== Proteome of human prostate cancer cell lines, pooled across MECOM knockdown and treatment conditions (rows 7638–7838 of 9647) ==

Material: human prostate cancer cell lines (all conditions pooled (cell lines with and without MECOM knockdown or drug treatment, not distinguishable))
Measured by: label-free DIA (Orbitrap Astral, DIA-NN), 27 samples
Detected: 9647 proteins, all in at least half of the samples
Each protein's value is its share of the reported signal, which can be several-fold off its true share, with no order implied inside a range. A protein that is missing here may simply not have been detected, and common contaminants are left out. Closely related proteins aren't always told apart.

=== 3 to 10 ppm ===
ADAT2 (tRNA-specific adenosine deaminase 2)
ADGRG1 (Adhesion G-protein coupled receptor G1)
AIG1 (Androgen-induced gene 1 protein)
AKIRIN2 (Akirin-2)
ALKBH3 (Alpha-ketoglutarate-dependent dioxygenase alkB homolog 3)
AP5S1 (AP-5 complex subunit sigma-1)
ARAP3 (Arf-GAP with Rho-GAP domain, ANK repeat and PH domain-containing protein 3)
ARID3B (AT-rich interactive domain-containing protein 3B)
ARMCX5 (Armadillo repeat-containing X-linked protein 5)
ARSK (Arylsulfatase K)
AXIN1 (Axin-1)
BAHD1 (Bromo adjacent homology domain-containing 1 protein)
BBS9 (Protein PTHB1)
BEND7 (BEN domain-containing protein 7)
BICRAL (BRD4-interacting chromatin-remodeling complex-associated protein-like)
BNIP3 (BCL2/adenovirus E1B 19 kDa protein-interacting protein 3)
BORCS8 (BLOC-1-related complex subunit 8)
BTBD1 (BTB/POZ domain-containing protein 1)
BTBD9 (BTB/POZ domain-containing protein 9)
BUB1 (Mitotic checkpoint serine/threonine-protein kinase BUB1)
C14orf93 (Uncharacterized protein C14orf93)
C1GALT1 (Glycoprotein-N-acetylgalactosamine 3-beta-galactosyltransferase 1)
CASKIN1 (Caskin-1)
CASP8 (Caspase-8)
CDCA7 (Cell division cycle-associated protein 7)
CEP295 (Centrosomal protein of 295 kDa)
CEP63 (Centrosomal protein of 63 kDa)
CFAP418 (Cilia- and flagella-associated protein 418)
CHCHD5 (Coiled-coil-helix-coiled-coil-helix domain-containing protein 5)
CMTM6 (CKLF-like MARVEL transmembrane domain-containing protein 6)
COL6A2 (Collagen alpha-2(VI) chain)
COMMD8 (COMM domain-containing protein 8)
CSPP1 (Centrosome and spindle pole-associated protein 1)
CTDSPL (CTD small phosphatase-like protein)
CTIF (CBP80/20-dependent translation initiation factor)
CYB5D2 (Neuferricin)
DCLRE1C (Protein artemis)
DCUN1D3 (DCN1-like protein 3)
DENND2D (DENN domain-containing protein 2D)
DHX32 (Putative pre-mRNA-splicing factor ATP-dependent RNA helicase DHX32)
DNAJC4 (DnaJ homolog subfamily C member 4)
DNALI1 (Axonemal dynein light intermediate polypeptide 1)
DOCK11 (Dedicator of cytokinesis protein 11)
DPY19L4 (Probable C-mannosyltransferase DPY19L4)
EEF1AKMT1 (EEF1A lysine methyltransferase 1)
EEIG2 (EEIG family member 2)
EID2 (EP300-interacting inhibitor of differentiation 2)
EMX1 (Homeobox protein EMX1)
EP400P1 (Putative EP400-like protein)
EPG5 (Ectopic P granules protein 5 homolog)
ERBB3 (Receptor tyrosine-protein kinase erbB-3)
EVI5 (Ecotropic viral integration site 5 protein homolog)
FAM151B (Protein FAM151B)
FAM83B (Protein FAM83B)
FANCB (Fanconi anemia group B protein)
FBXL17 (F-box/LRR-repeat protein 17)
FBXO11 (F-box only protein 11)
FLNC (Filamin-C)
FZR1 (Fizzy-related protein homolog)
GFOD1 (Glucose-fructose oxidoreductase domain-containing protein 1)
GNA14 (Guanine nucleotide-binding protein subunit alpha-14)
GPBP1 (Vasculin)
GRB14 (Growth factor receptor-bound protein 14)
GRHL1 (Grainyhead-like protein 1 homolog)
GZF1 (GDNF-inducible zinc finger protein 1)
HES1 (Transcription factor HES-1)
HEXIM2 (Protein HEXIM2)
HPSE (Heparanase)
HSPG2 (Basement membrane-specific heparan sulfate proteoglycan core protein)
HYAL2 (Hyaluronidase-2)
HYCC1 (Hyccin)
HYCC2 (Hyccin 2)
ICA1L (Islet cell autoantigen 1-like protein)
INO80D (INO80 complex subunit D)
IRF2 (Interferon regulatory factor 2)
ITPKB (Inositol-trisphosphate 3-kinase B)
ITPRIP (Inositol 1,4,5-trisphosphate receptor-interacting protein)
KBTBD8 (Kelch repeat and BTB domain-containing protein 8)
KDM4C (Lysine-specific demethylase 4C)
KLHDC2 (Kelch domain-containing protein 2)
KLHL26 (Kelch-like protein 26)
LGR4 (Leucine-rich repeat-containing G-protein coupled receptor 4)
LIMD2 (LIM domain-containing protein 2)
LIPT2 (Octanoyl-[acyl-carrier-protein]:protein N-octanoyltransferase LIPT2, mitochondrial)
LRFN3 (Leucine-rich repeat and fibronectin type-III domain-containing protein 3)
LRIG3 (Leucine-rich repeats and immunoglobulin-like domains protein 3)
LRP10 (Low-density lipoprotein receptor-related protein 10)
LRRC8D (Volume-regulated anion channel subunit LRRC8D)
LSM10 (U7 snRNA-associated Sm-like protein LSm10)
MAFK (Transcription factor MafK)
MAP3K5 (Mitogen-activated protein kinase kinase kinase 5)
MARK1 (Serine/threonine-protein kinase MARK1)
MAST2 (Microtubule-associated serine/threonine-protein kinase 2)
MAST3 (Microtubule-associated serine/threonine-protein kinase 3)
MCM8 (DNA helicase MCM8)
MEIS1 (Homeobox protein Meis1)
METTL18 (Histidine protein methyltransferase 1 homolog)
MFSD6 (Major facilitator superfamily domain-containing protein 6)
MINDY2 (Ubiquitin carboxyl-terminal hydrolase MINDY-2)
MKS1 (Tectonic-like complex member MKS1)
MLLT3 (Protein AF-9)
MON1A (Vacuolar fusion protein MON1 homolog A)
MST1R (Macrophage-stimulating protein receptor)
MTRF1 (Peptide chain release factor 1, mitochondrial)
MVB12B (Multivesicular body subunit 12B)
NBPF11 (NBPF family member NBPF11)
NCOA4 (Nuclear receptor coactivator 4)
NDUFC1 (NADH dehydrogenase [ubiquinone] 1 subunit C1, mitochondrial)
NRAP (Nebulin-related-anchoring protein)
NRCAM (Neuronal cell adhesion molecule)
NUDT18 (8-oxo-dGDP phosphatase NUDT18)
OLFM2 (Noelin-2)
OPTN (Optineurin)
OSBPL6 (Oxysterol-binding protein-related protein 6)
OTULINL (Inactive ubiquitin thioesterase OTULINL)
PCDHB10 (Protocadherin beta-10)
PGAP6 (Post-GPI attachment to proteins factor 6)
PHF13 (PHD finger protein 13)
PJA2 (E3 ubiquitin-protein ligase Praja-2)
PLA2G4C (Cytosolic phospholipase A2 gamma)
PNMA1 (Paraneoplastic antigen Ma1)
POLE4 (DNA polymerase epsilon subunit 4)
POLL (DNA polymerase lambda)
POMT1 (Protein O-mannosyl-transferase 1)
PPP3CC (Serine/threonine-protein phosphatase 2B catalytic subunit gamma isoform)
PRKAG2 (5'-AMP-activated protein kinase subunit gamma-2)
PSEN2 (Presenilin-2)
PTPN13 (Tyrosine-protein phosphatase non-receptor type 13)
PXDN (Peroxidasin homolog)
PXK (PX domain-containing protein kinase-like protein)
RAB11FIP2 (Rab11 family-interacting protein 2)
RAB11FIP3 (Rab11 family-interacting protein 3)
RAD51B (DNA repair protein RAD51 homolog 2)
RASAL1 (RasGAP-activating-like protein 1)
RCHY1 (RING finger and CHY zinc finger domain-containing protein 1)
REXO1 (RNA exonuclease 1 homolog)
RFXANK (DNA-binding protein RFXANK)
RLF (Zinc finger protein Rlf)
SDC4 (Syndecan-4)
SEL1L3 (Protein sel-1 homolog 3)
SERPINE2 (Glia-derived nexin)
SH3BP5L (SH3 domain-binding protein 5-like)
SH3RF1 (E3 ubiquitin-protein ligase SH3RF1)
SIK3 (Serine/threonine-protein kinase SIK3)
SIPA1L2 (Signal-induced proliferation-associated 1-like protein 2)
SKOR1 (SKI family transcriptional corepressor 1)
SLC16A3 (Monocarboxylate transporter 4)
SLC26A6 (Solute carrier family 26 member 6)
SLC5A3 (Sodium/myo-inositol cotransporter)
SLITRK6 (SLIT and NTRK-like protein 6)
SMPD2 (Sphingomyelin phosphodiesterase 2)
SOS2 (Son of sevenless homolog 2)
SPICE1 (Spindle and centriole-associated protein 1)
ST3GAL4 (CMP-N-acetylneuraminate-beta-galactosamide-alpha-2,3-sialyltransferase 4)
ST7 (Suppressor of tumorigenicity 7 protein)
STK33 (Serine/threonine-protein kinase 33)
STOML1 (Stomatin-like protein 1)
SYNE4 (Nesprin-4)
TANK (TRAF family member-associated NF-kappa-B activator)
TBC1D25 (TBC1 domain family member 25)
TBC1D30 (TBC1 domain family member 30)
TIAM1 (Rho guanine nucleotide exchange factor TIAM1)
TIGD2 (Tigger transposable element-derived protein 2)
TLCD3A (TLC domain-containing protein 3A)
TLCD4 (TLC domain-containing protein 4)
TLE2 (Transducin-like enhancer protein 2)
TMEM129 (E3 ubiquitin-protein ligase TM129)
TMEM67 (Meckelin)
TNC (Tenascin)
TNIP2 (TNFAIP3-interacting protein 2)
TRAPPC14 (Trafficking protein particle complex subunit 14)
TRERF1 (Transcriptional-regulating factor 1)
TRPC4AP (Short transient receptor potential channel 4-associated protein)
TTC8 (Tetratricopeptide repeat protein 8)
TUSC1 (Tumor suppressor candidate gene 1 protein)
UVSSA (UV-stimulated scaffold protein A)
VPS13B (Intermembrane lipid transfer protein VPS13B)
WDFY3 (WD repeat and FYVE domain-containing protein 3)
WDR25 (WD repeat-containing protein 25)
WNK3 (Serine/threonine-protein kinase WNK3)
WWC3 (Protein WWC3)
YAE1 (Protein YAE1 homolog)
YBEY (Endoribonuclease YbeY)
ZBTB41 (Zinc finger and BTB domain-containing protein 41)
ZDBF2 (DBF4-type zinc finger-containing protein 2)
ZDHHC18 (Palmitoyltransferase ZDHHC18)
ZFP64 (Zinc finger protein 64)
ZFYVE9 (Zinc finger FYVE domain-containing protein 9)
ZNF124 (Zinc finger protein 124)
ZNF141 (Zinc finger protein 141)
ZNF146 (Zinc finger protein OZF)
ZNF260 (Zinc finger protein 260)
ZNF276 (Zinc finger protein 276)
ZNF516 (Zinc finger protein 516)
ZNF581 (Zinc finger protein 581)
ZNF639 (Zinc finger protein 639)
ZNF7 (Zinc finger protein 7)
ZNF773 (Zinc finger protein 773)
ZNF823 (Zinc finger protein 823)
ZNF90 (Zinc finger protein 90)
ZSCAN29 (Zinc finger and SCAN domain-containing protein 29)